## Saccharomyces cerevisiae KIP3 – Kinesin-like protein KIP3 [P53086]

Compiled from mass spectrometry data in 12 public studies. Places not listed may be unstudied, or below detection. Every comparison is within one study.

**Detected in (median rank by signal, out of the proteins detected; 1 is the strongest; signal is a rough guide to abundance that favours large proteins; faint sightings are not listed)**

- cultured cells: no. 2200 of 3800 (8 studies, middle half 1900 to 2400)

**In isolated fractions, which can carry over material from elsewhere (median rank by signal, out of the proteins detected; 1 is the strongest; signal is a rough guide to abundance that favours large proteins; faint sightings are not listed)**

- cultured cells, chromatin: no. 1300 of 4600 (1 study)

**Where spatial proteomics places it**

- nucleus (UniProt gives cytoplasm and cytoskeleton): yeast cells

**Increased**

- Saccharomyces cerevisiae anchor-away strain cells | Hsf1 depletion with Msn2/Msn4 deletion vs control strain, at 42 °C for 30 min | 1.8× (n=3)

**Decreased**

- Saccharomyces cerevisiae cells | ethanol vs glucose as carbon source, wild type | quantified only in WT glucose (n=4)